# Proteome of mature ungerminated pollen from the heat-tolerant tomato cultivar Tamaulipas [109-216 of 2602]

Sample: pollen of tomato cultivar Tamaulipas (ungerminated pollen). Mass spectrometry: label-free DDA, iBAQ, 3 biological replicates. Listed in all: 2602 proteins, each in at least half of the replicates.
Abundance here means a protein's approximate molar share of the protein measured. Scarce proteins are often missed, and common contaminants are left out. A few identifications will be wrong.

- Solyc08g066360.3.1 Malic enzyme (AHRD V3.3 *** A0A2G2W5J3_CAPBA) (CQW23_19349) from Capsicum baccatum: 0.2%
- Solyc08g077920.3.1 Isocitrate dehydrogenase (O65852) from Nicotiana tabacum: 0.2%
- Solyc03g031520.5.1 DNA-directed RNA polymerase subunit beta (AHRD V3.11 *-* tr (CQW23_04465) from Capsicum baccatum: 0.2%
- Solyc08g008340.4.1 Nucleoside diphosphate kinase (AHRD V3.3 *** A0A2G3AP96_CAPAN) (T459_03938) from Capsicum annuum: 0.2%
- Solyc05g051000.3.1 40S ribosomal protein S13 (AHRD V3.3 *** A0A2I0X2R1_9ASPA) (RPS13) from Dendrobium catenatum: 0.2%
- Solyc01g068530.3.1 40S ribosomal protein S16 (AHRD V3.3 *** A0A2G3DIR8_CAPCH) (A0A2G3DIR8): 0.2%
- Solyc04g080850.3.1 Thioredoxin (AHRD V3.3 *** Q201Z4_9SOLN) (Q201Z4) from Solanum lycopersicum: 0.2%
- Solyc05g054810.5.1 60S ribosomal protein L35 (AHRD V3.11 *** tr (T459_15476) from Capsicum annuum: 0.2%
- Solyc12g099480.2.1 UDP-glucuronic acid decarboxylase 4 (AHRD V3.3 *** A0A2G2VJP5_CAPBA) (CQW23_29527) from Capsicum baccatum: 0.2%
- Solyc02g082830.3.1 Phosphoserine aminotransferase (AHRD V3.3 *** A0A328DLJ5_9ASTE) (DM860_004753) from Cuscuta australis: 0.2%
- Solyc01g008090.4.1 40S ribosomal protein S27 (AHRD V3.3 *** S8E0G1_9LAMI) (S8E0G1) from Genlisea aurea: 0.2%
- Solyc09g009390.3.1 Monodehydroascorbate reductase (AHRD V3.3 *** A0A2G2VWV8_CAPBA) (CQW23_21037) from Capsicum baccatum: 0.2%
- Solyc05g008600.3.1 ripening regulated protein (DDTFR6/A) (Solyc05g008600.3.1ripeningregulatedprote): 0.2%
- Solyc06g005150.3.1 ascorbate peroxidase (Solyc06g005150.3.1ascorbateperoxidase): 0.19%
- Solyc03g044210.5.1 vicilin-like seed storage protein isoform X1 (AHRD V3.11 *** tr (A0A2I4GN49): 0.19%
- Solyc05g005490.4.1 carbonic anhydrase (Solyc05g005490.4.1carbonicanhydrase): 0.19%
- Solyc09g057670.3.1 Peptidylprolyl isomerase (AHRD V3.3 *** A0A2G2VYT9_CAPBA) (CQW23_21676) from Capsicum baccatum: 0.19%
- Solyc07g041310.3.1 40S ribosomal protein S3, putative, expressed (AHRD V3.3 *** Q75G91_ORYSJ) (Q75G91) from Oryza sativa: 0.19%
- Solyc11g072860.2.1 Histone H4 (AHRD V3.3 *-* F2E7L1_HORVV) (A0A2P6TCF4) from Chlorella sorokiniana: 0.19%
- Solyc06g082670.3.1 60S ribosomal protein L10 (AHRD V3.3 *** A0A2G2Z7S9_CAPAN) (A0A2G2Z7S9) from Capsicum annuum: 0.18%
- Solyc06g075810.3.1 NADH-ubiquinone oxidoreductase subunit (AHRD V3.3 *** A0A166XFE7_9PEZI) (CT0861_00845) from Colletotrichum tofieldiae: 0.18%
- Solyc03g083520.4.1 Calmodulin (AHRD V3.3 *** B6T4U8_MAIZE) (LOC100282202) from Zea mays: 0.18%
- Solyc01g009100.5.1 60S ribosomal protein L30 (AHRD V3.11 *-* tr (CQW23_01666) from Capsicum baccatum: 0.18%
- Solyc03g097900.3.1 40S ribosomal protein S3a (AHRD V3.3 *** A0A2G2V880_CAPBA) (CQW23_31199) from Capsicum baccatum: 0.17%
- Solyc05g009530.3.1 Dihydrolipoamide acetyltransferase component of pyruvate dehydrogenase complex (AHRD V3.3 *** A0A1U8EIE7_CAPAN) (T459_26871) from Capsicum annuum: 0.17%
- Solyc01g087120.3.1 ATP synthase subunit O, mitochondrial (AHRD V3.3 *** A0A2G2XQH2_CAPBA) (A0A2G2XQH2) from Capsicum baccatum: 0.17%
- Solyc01g005560.3.1 Isocitrate dehydrogenase (A0A2G3BR90): 0.17%
- Solyc12g099260.2.1 Citrate synthase-like (AHRD V3.3 *** A0A200R252_9MAGN) (BVC80_1543g254) from Macleaya cordata: 0.17%
- Solyc07g052350.3.1 Aconitate hydratase (AHRD V3.3 *** A0A200Q7Z0_9MAGN) (BVC80_1737g12) from Macleaya cordata: 0.17%
- Solyc04g074510.3.1 tft3 14-3-3 (Solyc04g074510.3.1tft314-3-3): 0.17%
- Solyc11g006690.1.1 40S ribosomal protein S17 (AHRD V3.3 *** A0A2G2VEQ4_CAPBA) (A0A2G2VEQ4) from Capsicum baccatum: 0.17%
- Solyc12g015880.2.1 Heat shock protein 90-1 (Solyc12g015880.2.1Heatshockprotein90-1): 0.17%
- Solyc12g096700.2.1 60S ribosomal protein L9 (AHRD V3.3 *** A0A2G3AX04_CAPCH) (A0A2G3AX04): 0.17%
- Solyc12g044720.2.1 60S ribosomal protein L28 (AHRD V3.3 *** B3TLS3_ELAGV) (LOC105047626) from Elaeis guineensis: 0.17%
- Solyc07g032740.4.1 Aspartate aminotransferase (AHRD V3.3 *** A0A0J8BGE0_BETVU) (BVRB_2g047840) from Beta vulgaris: 0.17%
- Solyc03g097800.5.1 V-type proton ATPase subunit C (AHRD V3.11 *** tr (CQW23_08109) from Capsicum baccatum: 0.17%
- Solyc02g085150.4.1 Late embryogenesis abundant (LEA) protein (AHRD V3.3 *** A0A1P8B7I6_ARATH) (AP22.17) from Arabidopsis thaliana: 0.17%
- Solyc03g019780.4.1 40S ribosomal protein SA (AHRD V3.3 *** A0A1U8G5B2_CAPAN) (T459_09985) from Capsicum annuum: 0.16%
- Solyc05g053300.3.1 dihydrolipoamide dehydrogenase precursor (Solyc05g053300.3.1dihydrolipoamidedehydr): 0.16%
- Solyc06g067980.3.1 repressed By RIM1.1 (Solyc06g067980.3.1repressedByRIM1.1): 0.16%
- Solyc03g112360.1.1 60S ribosomal protein L27a (AHRD V3.3 *** A0A2G3CYL3_CAPCH) (A0A2G3CYL3): 0.16%
- Solyc01g080950.3.1 late embryogenesis abundant protein 6-like (AHRD V3.3 *** XP_019068772.1) (Solyc01g080950.3.1lateembryogenesisabund): 0.16%
- Solyc04g064510.3.1 RAB GTPase (AHRD V3.3 *** A0A2U1PC99_ARTAN) (CTI12_AA172900) from Artemisia annua: 0.16%
- Solyc03g078570.3.1 Rab family GTPase (AHRD V3.3 *** A0A1Y1IFP9_KLENI) (KFL_004170070) from Klebsormidium nitens: 0.16%
- Solyc01g105060.3.1 3-hydroxyacyl-[acyl-carrier-protein] dehydratase FabZ (AHRD V3.3 *** A0A2G2X231_CAPBA) (CQW23_05965) from Capsicum baccatum: 0.16%
- Solyc03g070390.3.1 Alpha-1,4-glucan-protein synthase [udp-forming].1 (Solyc03g070390.3.1Alpha-1): 0.16%
- Solyc01g005620.3.1 oxoglutarate/malate translocator (Solyc01g005620.3.1oxoglutarate/malatetra): 0.16%
- Solyc09g090610.3.1 Ribosomal protein L17 (AHRD V3.3 *** Q5I7K4_WHEAT) (Q5I7K4) from Triticum aestivum: 0.16%
- Solyc02g070340.3.1 40S ribosomal protein S4 (AHRD V3.3 *** A0A2G2WHB8_CAPBA) (A0A2G2WHB8) from Capsicum baccatum: 0.16%
- Solyc12g014240.4.1 Pollen Ole e 1 allergen/extensin (AHRD V3.11 *** tr (BVC80_289g29) from Macleaya cordata: 0.16%
- Solyc03g118750.4.1 phosphoethanolamine N-methyltransferase (Solyc03g118750.4.1phosphoethanolamineN-m): 0.15%
- Solyc09g091040.3.1 late embryogenesis abundant protein 2-like (AHRD V3.3 *** A0A2I4G2D7_9ROSI) (LOC109004100) from Juglans regia: 0.15%
- Solyc08g066170.3.1 early nodulin-93-like (AHRD V3.3 *** XP_019070841.1) (Solyc08g066170.3.1earlynodulin-93-like(A): 0.15%
- Solyc07g044840.3.1 2,3-bisphosphoglycerate-independent phosphoglycerate mutase (AHRD V3.3 *** A0A2G2WBT5_CAPBA) (A0A2G2WBT5) from Capsicum baccatum: 0.15%
- Solyc04g074910.3.1 40S ribosomal protein S.1 (Solyc04g074910.3.140SribosomalproteinS.1): 0.15%
- Solyc06g074670.4.1 UDP-apiose/UDP-xylose synthase (AHRD V3.3 *** A0A1B3TP38_SPIPO) (A0A1B3TP38) from Spirodela polyrhiza: 0.15%
- Solyc09g090140.5.1 Malate dehydrogenase (AHRD V3.11 *** tr (T459_07792) from Capsicum annuum: 0.15%
- Solyc04g150158.1.1 40S ribosomal protein S15a (AHRD V3.3 *** A0A2G3C780_CAPCH) (A0A2G3C780): 0.15%
- Solyc12g056100.3.1 Ubiquitin-conjugating enzyme (AHRD V3.3 *** A0A200PUP4_9MAGN) (A0A200PUP4) from Macleaya cordata: 0.15%
- Solyc07g045350.4.1 Acetyl-CoA C-acetyltransferase (AHRD V3.3 *** D9U856_BACMN) (D9U856) from Bacopa monnieri: 0.14%
- Solyc05g007560.3.1 60S ribosomal protein L34 (AHRD V3.3 *** A0A1U8HB42_CAPAN) (A0A1U8HB42) from Capsicum annuum: 0.14%
- Solyc02g088700.4.1 Mitochondrial processing peptidase (AHRD V3.3 *** Q41444_SOLTU) (MPP) from Solanum lycopersicum: 0.14%
- Solyc06g083790.3.1 succinyl CoA ligase beta subunit (Solyc06g083790.3.1succinylCoAligasebetas): 0.14%
- Solyc02g089580.3.1 Late embryogenesis abundant protein (LEA) family protein (AHRD V3.3 -** AT5G38760.1) (Solyc02g089580.3.1Lateembryogenesisabund): 0.14%
- Solyc12g095760.2.1 Pyrophosphate--fructose 6-phosphate 1-phosphotransferase subunit alpha (AHRD V3.3 *** A0A2G3B4E8_CAPCH) (A0A2G3B4E8): 0.14%
- Solyc08g074240.3.1 40S ribosomal protein S6 (AHRD V3.3 *** Q2VCJ5_SOLTU) (Q2VCJ5) from Solanum lycopersicum: 0.14%
- Solyc01g110540.3.1 ATP synthase E chain (AHRD V3.3 *** Q8GXE7_ARATH) (At5g15320) from Arabidopsis thaliana: 0.14%
- Solyc07g044870.5.1 Pectin lyase-like superfamily protein (AHRD V3.11 *** tr (F17A17.16) from Arabidopsis thaliana: 0.13%
- Solyc06g007540.3.1 Cytochrome b-.1 (Solyc06g007540.3.1Cytochromeb-.1): 0.13%
- Solyc12g009840.2.1 Pyrophosphate-energized vacuolar membrane proton pump (AHRD V3.3 *** A0A2G3BP86_CAPCH) (A0A2G3BP86): 0.13%
- Solyc01g056310.3.1 anther-specific LAT51 (Solyc01g056310.3.1anther-specificLAT51): 0.13%
- Solyc06g007670.4.1 60S ribosomal protein L5-like (AHRD V3.3 *** A0A2I4G950_9ROSI) (LOC109005829) from Juglans regia: 0.13%
- Solyc11g012110.2.1 60S ribosomal protein L6 (AHRD V3.3 *** A0A2G3B009_CAPCH) (A0A2G3B009): 0.13%
- Solyc02g070650.2.1 60S ribosomal protein L18a (AHRD V3.3 *** A0A2G2WKJ7_CAPBA) (A0A2G2WKJ7) from Capsicum baccatum: 0.13%
- Solyc05g055640.4.1 60S ribosomal protein L38 (AHRD V3.3 *** A0A2G3B0P8_CAPCH) (A0A2G3B0P8): 0.13%
- Solyc02g082000.3.1 40S ribosomal protein S15 (AHRD V3.3 *** A0A2G3D6Q0_CAPCH) (A0A2G3D6Q0): 0.13%
- Solyc06g009210.5.1 Ribosomal protein L19 (AHRD V3.11 *** tr (CQW23_13513) from Capsicum baccatum: 0.13%
- Solyc02g067460.3.1 Mitochondrial outer membrane protein porin (AHRD V3.3 *** A0A2K3KY08_TRIPR) (L195_g027041) from Trifolium pratense: 0.13%
- Solyc07g049280.3.1 Pyrophosphate--fructose 6-phosphate 1-phosphotransferase subunit beta (AHRD V3.3 *** A0A2G2Z2T1_CAPAN) (PFP-BETA) from Capsicum annuum: 0.13%
- Solyc03g118020.3.1 Nuclease domain-containing protein 1-like (AHRD V3.3 *** A0A2K3NZ95_TRIPR) (L195_g004884) from Trifolium pratense: 0.13%
- Solyc08g007140.4.1 60S ribosomal protein L37a (AHRD V3.3 *** A0A2G3AM54_CAPAN) (A0A2G3AM54) from Capsicum annuum: 0.12%
- Solyc06g005260.3.1 Glutaredoxin (AHRD V3.3 *** A0A2G2XHT5_CAPBA) (CQW23_05531) from Capsicum baccatum: 0.12%
- Solyc08g006510.3.1 Rossmann-fold NAD(P)-binding domain-containing protein (AHRD V3.3 *** G5DW32_SILLA) (G5DW32) from Silene latifolia: 0.12%
- Solyc01g100320.3.1 Disulfide-isomerase-like protein (AHRD V3.3 *** B3TLY7_ELAGV) (LOC105052579) from Elaeis guineensis: 0.12%
- Solyc02g068740.3.1 Glycine cleavage system H protein (AHRD V3.3 *** A0A1U8FKG0_CAPAN) (T459_04928) from Capsicum annuum: 0.12%
- Solyc08g006295.1.1 fasciclin-like arabinogalactan protein 3 (AHRD V3.3 *** A0A2G3ANK1_CAPAN) (A0A2G3ANK1): 0.12%
- Solyc10g007270.4.1 Pollen allergen Ole e.1 (Solyc10g007270.4.1PollenallergenOlee.1): 0.12%
- Solyc03g115990.3.1 Malate dehydrogenase (AHRD V3.3 *** O48906_MEDSA) (nemdh) from Medicago sativa: 0.12%
- Solyc02g091130.3.1 ATP synthase subunit beta (AHRD V3.3 *** Q9ZR78_NICSY) (nsatp2.3.1) from Nicotiana sylvestris: 0.12%
- Solyc06g066440.3.1 hexokinase 2 (Solyc06g066440.3.1hexokinase2): 0.12%
- Solyc07g016150.4.1 ripening regulated protein DDTFR10 (Solyc07g016150.4.1ripeningregulatedprote): 0.12%
- Solyc03g006360.3.1 Auxin-repressed protein (AHRD V3.3 *** A9YSI8_TOBAC) (ARP1) from Nicotiana tabacum: 0.12%
- Solyc09g008840.5.1 Pyruvate kinase (AHRD V3.11 *** tr (A0A2G3BIP6): 0.12%
- Solyc12g042650.2.1 40S ribosomal protein S12 (AHRD V3.3 *** A0A1U8DVK6_CAPAN) (T459_32428) from Capsicum annuum: 0.11%
- Solyc10g007480.4.1 trifunctional UDP-glucose 4,6-dehydratase/UDP-4-keto-6-deoxy-D-glucose 3,5-epimerase/UDP-4-keto-L-rhamnose-reductase RH.1 (Solyc10g007480.4.1trifunctionalUDP-gluco): 0.11%
- Solyc03g044010.4.1 Mitochondrial outer membrane protein porin 2 (AHRD V3.3 *** A0A1U8GMQ6_CAPAN) (T459_11824) from Capsicum annuum: 0.11%
- Solyc04g040180.3.1 S-adenosyl-L-methionine-dependent methyltransferases superfamily protein (AHRD V3.3 *** A0A1Y1ICE6_KLENI) (KFL_003670030) from Klebsormidium nitens: 0.11%
- Solyc10g084350.2.1 60S ribosomal protein L4 (AHRD V3.3 *** A0A2G2VZK1_CAPBA) (CQW23_21946) from Capsicum baccatum: 0.11%
- Solyc10g011900.3.1 Desiccation protectant protein Lea14-like protein (AHRD V3.3 *** A0A2G2VSN8_CAPBA) (CQW23_23699) from Capsicum baccatum: 0.11%
- Solyc05g053780.4.1 RNA binding protein (AHRD V3.3 *** O23793_NICSY) (RGP-3) from Nicotiana sylvestris: 0.11%
- Solyc01g067740.3.1 Superoxide dismutase (Solyc01g067740.3.1Superoxidedismutase[Cu): 0.11%
- Solyc02g085350.4.1 Succinate dehydrogenase [ubiquinone] flavoprotein subunit, mitochondrial (AHRD V3.3 *** A0A2G3D7Q7_CAPCH) (Solyc02g085350.4.1Succinatedehydrogenase): 0.11%
- Solyc05g006520.5.1 Pyruvate dehydrogenase E1 component subunit alpha (AHRD V3.11 *** tr (T459_27492) from Capsicum annuum: 0.11%
- Solyc05g014470.3.1 glyceraldehyde 3-phosphate dehydrogenase (Solyc05g014470.3.1glyceraldehyde3-phosph): 0.11%
- Solyc01g100380.4.1 Calreticulin (AHRD V3.3 *** A0A2G3AWT5_CAPCH) (A0A2G3AWT5): 0.11%
- Solyc01g100350.3.1 GTP-binding protein (AHRD V3.3 *** Q9SDK4_ORYSJ) (GBP) from Oryza sativa: 0.11%
- Solyc01g097760.3.1 60S ribosomal protein L7a (AHRD V3.3 *** A0A2G3DGL0_CAPCH) (A0A2G3DGL0): 0.11%
- Solyc03g082920.4.1 Heat shock protein 70 family (AHRD V3.3 *** A0A200QNK9_9MAGN) (BVC80_1485g29) from Macleaya cordata: 0.11%